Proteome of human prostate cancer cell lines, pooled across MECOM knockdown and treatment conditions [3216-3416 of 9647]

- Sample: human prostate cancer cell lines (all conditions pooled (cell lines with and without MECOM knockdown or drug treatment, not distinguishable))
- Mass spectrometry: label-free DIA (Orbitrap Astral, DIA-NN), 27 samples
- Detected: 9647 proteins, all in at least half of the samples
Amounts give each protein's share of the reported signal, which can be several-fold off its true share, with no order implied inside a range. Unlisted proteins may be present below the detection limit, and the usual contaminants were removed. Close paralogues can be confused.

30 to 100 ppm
- Alpha- and gamma-adaptin-binding protein p34 (AAGAB)
- ATP-binding cassette sub-family B member 6 (ABCB6)
- Mitochondrial potassium channel ATP-binding subunit (ABCB8)
- Arf-GAP domain and FG repeat-containing protein 1 (AGFG1)
- Protein ELYS (AHCTF1)
- Ankyrin repeat domain-containing protein 30B (ANKRD30B)
- E3 ubiquitin-protein ligase ARIH1 (ARIH1)
- Armadillo repeat-containing protein 6 (ARMC6)
- Arylsulfatase A (ARSA)
- ATP synthase F(0) complex subunit k, mitochondrial (ATP5MK)
- UPF0690 protein C1orf52 (C1orf52)
- Splicing factor C9orf78 (C9orf78)
- Coiled-coil and C2 domain-containing protein 1A (CC2D1A)
- Coiled-coil domain-containing protein 25 (CCDC25)
- Serine/threonine-protein kinase MRCK gamma (CDC42BPG)
- Borealin (CDCA8)
- Choline dehydrogenase, mitochondrial (CHDH)
- Serine/threonine-protein kinase Chk2 (CHEK2)
- Chloride channel CLIC-like protein 1 (CLCC1)
- Conserved oligomeric Golgi complex subunit 3 (COG3)
- Conserved oligomeric Golgi complex subunit 4 (COG4)
- Coilin (COIL)
- COP9 signalosome complex subunit 7b (COPS7B)
- Quinone oxidoreductase-like protein 1 (CRYZL1)
- CWF19-like protein 1 (CWF19L1)
- Dystroglycan 1 (DAG1)
- Probable ATP-dependent RNA helicase DDX28 (DDX28)
- 2-oxoadipate dehydrogenase complex component E1 (DHTKD1)
- DNA methyltransferase 1-associated protein 1 (DMAP1)
- DnaJ homolog subfamily B member 12 (DNAJB12)
- Dedicator of cytokinesis protein 7 (DOCK7)
- Transcription factor E2F7 (E2F7)
- Histone-lysine N-methyltransferase EHMT2 (EHMT2)
- Engulfment and cell motility protein 3 (ELMO3)
- Elongator complex protein 1 (ELP1)
- Endonuclease domain-containing 1 protein (ENDOD1)
- Beta-enolase (ENO3)
- Protein 4.1 (EPB41)
- General transcription and DNA repair factor IIH helicase subunit XPD (ERCC2)
- Endoplasmic reticulum-Golgi intermediate compartment protein 2 (ERGIC2)
- Endoplasmic reticulum metallopeptidase 1 (ERMP1)
- Exocyst complex component 3 (EXOC3)
- Protein phosphatase EYA3 (EYA3)
- Protein FAM114A2 (FAM114A2)
- Protein FAM83H (FAM83H)
- Protein FAM91A1 (FAM91A1)
- rRNA-processing protein FCF1 homolog (FCF1)
- FK506-binding protein 15 (FKBP15)
- Formin-binding protein 1-like (FNBP1L)
- Hepatocyte nuclear factor 3-alpha (FOXA1)
- Forkhead box protein K2 (FOXK2)
- FAD-dependent oxidoreductase domain-containing protein 2 (FOXRED2)
- Gamma-aminobutyric acid receptor-associated protein (GABARAP)
- GA-binding protein alpha chain (GABPA)
- Intron Large complex component GCFC2 (GCFC2)
- Gem-associated protein 8 (GEMIN8)
- Geranylgeranyl pyrophosphate synthase (GGPS1)
- PDZ domain-containing protein GIPC1 (GIPC1)
- Glucosamine-6-phosphate deaminase 2 (GNPDA2)
- Golgi phosphoprotein 3-like (GOLPH3L)
- Vesicle transport protein GOT1B (GOLT1B)
- Glutathione peroxidase 1 (GPX1)
- Probable E3 ubiquitin-protein ligase HERC4 (HERC4)
- Iron-sulfur cluster assembly factor IBA57, mitochondrial (IBA57)
- Iron-sulfur cluster assembly 2 homolog, mitochondrial (ISCA2)
- Uncharacterized protein KIAA2013 (KIAA2013)
- Kinesin-like protein KIF22 (KIF22)
- Protein KRI1 homolog (KRI1)
- Ragulator complex protein LAMTOR4 (LAMTOR4)
- LEM domain-containing protein 2 (LEMD2)
- LIM and calponin homology domains-containing protein 1 (LIMCH1)
- LIM domain only protein 7 (LMO7)
- Endoplasmic reticulum junction formation protein lunapark (LNPK)
- Leucine zipper transcription factor-like protein 1 (LZTFL1)
- Mitotic spindle assembly checkpoint protein MAD1 (MAD1L1)
- Dual specificity mitogen-activated protein kinase kinase 4 (MAP2K4)
- Mitogen-activated protein kinase kinase kinase 2 (MAP3K2)
- Mitogen-activated protein kinase 9 (MAPK9)
- Mapk-regulated corepressor-interacting protein 1 (MCRIP1)
- Mediator of RNA polymerase II transcription subunit 18 (MED18)
- Mitochondrial genome maintenance exonuclease 1 (MGME1)
- Melanoma inhibitory activity protein 2 (MIA2)
- DNA-3-methyladenine glycosylase (MPG)
- M-phase phosphoprotein 8 (MPHOSPH8)
- Large ribosomal subunit protein bL32m (MRPL32)
- Mitotic-spindle organizing protein 2B (MZT2B)
- ATP-dependent (S)-NAD(P)H-hydrate dehydratase (NAXD)
- Nuclear cap-binding protein subunit 3 (NCBP3)
- Nucleoporin NDC1 (NDC1)
- Neuroguidin (NGDN)
- Na(+)/H(+) exchange regulatory cofactor NHE-RF2 (NHERF2)
- Nuclear receptor 2C2-associated protein (NR2C2AP)
- GTPase NRas (NRAS)
- Kinetochore-associated protein NSL1 homolog (NSL1)
- Cytosolic Fe-S cluster assembly factor NUBP1 (NUBP1)
- Prolyl 3-hydroxylase OGFOD1 (OGFOD1)
- Origin recognition complex subunit 3 (ORC3)
- Oxysterol-binding protein-related protein 9 (OSBPL9)
- Phosphofurin acidic cluster sorting protein 1 (PACS1)
- POZ-, AT hook-, and zinc finger-containing protein 1 (PATZ1)
- [Pyruvate dehydrogenase (acetyl-transferring)] kinase isozyme 3, mitochondrial (PDK3)
- Sister chromatid cohesion protein PDS5 homolog B (PDS5B)
- Peroxisomal biogenesis factor 19 (PEX19)
- Pleckstrin homology-like domain family A member 2 (PHLDA2)
- DNA polymerase alpha subunit B (POLA2)
- DNA-directed RNA polymerase II subunit RPB7 (POLR2G)
- DNA-directed RNA polymerase III subunit RPC1 (POLR3A)
- DNA-directed RNA polymerase III subunit RPC6 (POLR3F)
- Protein O-mannose kinase (POMK)
- Protoporphyrinogen oxidase (PPOX)
- Serine/threonine-protein phosphatase 4 regulatory subunit 1 (PPP4R1)
- Protein kinase C delta type (PRKCD)
- Proteasome assembly chaperone 3 (PSMG3)
- Pygopus homolog 2 (PYGO2)
- Prenylated Rab acceptor protein 1 (RABAC1)
- Rac GTPase-activating protein 1 (RACGAP1)
- DNA repair protein RAD50 (RAD50)
- RNA binding motif protein, X-linked-like-1 (RBMXL1)
- REST corepressor 3 (RCOR3)
- Telomere-associated protein RIF1 (RIF1)
- RNA ligase 1 (RLIG1)
- Ribonuclease H2 subunit A (RNASEH2A)
- Ribonuclease P protein subunit p38 (RPP38)
- Ribosomal protein S6 kinase alpha-5 (RPS6KA5)
- Ribosomal protein S6 kinase beta-1 (RPS6KB1)
- Protein SAAL1 (SAAL1)
- Sterile alpha motif domain-containing protein 1 (SAMD1)
- Thialysine N-epsilon-acetyltransferase (SAT2)
- Sec1 family domain-containing protein 2 (SCFD2)
- Succinate dehydrogenase [ubiquinone] cytochrome b small subunit, mitochondrial (SDHD)
- Protein sel-1 homolog 1 (SEL1L)
- Septin-10 (SEPTIN10)
- Actin-histidine N-methyltransferase (SETD3)
- Sideroflexin-4 (SFXN4)
- Electrogenic aspartate/glutamate antiporter SLC25A12, mitochondrial (SLC25A12)
- Long-chain fatty acid transport protein 1 (SLC27A1)
- Long-chain fatty acid transport protein 2 (SLC27A2)
- Zinc transporter SLC39A7 (SLC39A7)
- Protein-lysine N-trimethyltransferase SMYD5 (SMYD5)
- Synaptosomal-associated protein 29 (SNAP29)
- Vacuolar-sorting protein SNF8 (SNF8)
- Sorting nexin-9 (SNX9)
- Sperm-associated antigen 7 (SPAG7)
- Proto-oncogene tyrosine-protein kinase Src (SRC)
- Signal transducing adapter molecule 1 (STAM)
- Double-stranded RNA-binding protein Staufen homolog 2 (STAU2)
- Syntaxin-binding protein 3 (STXBP3)
- SURP and G-patch domain-containing protein 2 (SUGP2)
- SUZ RNA-binding domain-containing (SZRD1)
- Serine/threonine-protein kinase TAO1 (TAOK1)
- Deoxyribonuclease TATDN1 (TATDN1)
- 3'-5' RNA nuclease TATDN2 (TATDN2)
- TBC1 domain family member 9B (TBC1D9B)
- Transducin beta-like protein 2 (TBL2)
- T-box transcription factor TBX3 (TBX3)
- Threonine synthase-like 1 (THNSL1)
- Protein timeless homolog (TIMELESS)
- Mitochondrial import inner membrane translocase subunit Tim17-B (TIMM17B)
- Mitochondrial import inner membrane translocase subunit Tim22 (TIMM22)
- Mitochondrial import inner membrane translocase subunit Tim8 A (TIMM8A)
- Tight junction protein ZO-3 (TJP3)
- TLE family member 5 (TLE5)
- Delta(14)-sterol reductase TM7SF2 (TM7SF2)
- Protein TMED8 (TMED8)
- Transmembrane protein 126A (TMEM126A)
- Transmembrane protein 201 (TMEM201)
- Trimeric intracellular cation channel type B (TMEM38B)
- DGAT1/2-independent enzyme synthesizing storage lipids (TMEM68)
- Protein O-mannosyl-transferase TMTC3 (TMTC3)
- Transmembrane and ubiquitin-like domain-containing protein 1 (TMUB1)
- Transportin-2 (TNPO2)
- Target of EGR1 protein 1 (TOE1)
- Target of Myb1 membrane trafficking protein (TOM1)
- Thiopurine S-methyltransferase (TPMT)
- EKC/KEOPS complex subunit TPRKB (TPRKB)
- Thyroid receptor-interacting protein 11 (TRIP11)
- tRNA (guanine(26)-N(2))-dimethyltransferase (TRMT1)
- tRNA (guanine(27)-N(2))-dimethyltransferase (TRMT1L)
- tRNA 2'-phosphotransferase 1 (TRPT1)
- Transformation/transcription domain-associated protein (TRRAP)
- Pre-rRNA-processing protein TSR2 homolog (TSR2)
- UDP-N-acetylhexosamine pyrophosphorylase-like protein 1 (UAP1L1)
- Ubiquitin-conjugating enzyme E2 G1 (UBE2G1)
- Upstream-binding protein 1 (UBP1)
- Ubiquinol-cytochrome c reductase complex assembly factor 2 (UQCC2)
- U3 small nucleolar RNA-associated protein 6 homolog (UTP6)
- Villin-1 (VIL1)
- Vacuolar ATPase assembly protein VMA12 (VMA12)
- Vacuolar protein sorting-associated protein 16 homolog (VPS16)
- Vacuolar protein-sorting-associated protein 25 (VPS25)
- Vacuolar protein sorting-associated protein 52 homolog (VPS52)
- Vacuolar protein sorting-associated protein 72 homolog (VPS72)
- Tryptophan--tRNA ligase, mitochondrial (WARS2)
- WD repeat-containing protein 26 (WDR26)
- pre-mRNA 3' end processing protein WDR33 (WDR33)
- DNA repair protein complementing XP-C cells (XPC)
- Threonylcarbamoyl-AMP synthase (YRDC)
- Zinc finger CCCH domain-containing protein 13 (ZC3H13)
- AN1-type zinc finger protein 1 (ZFAND1)
- Zinc finger matrin-type protein 2 (ZMAT2)
- Zinc finger MYM-type protein 4 (ZMYM4)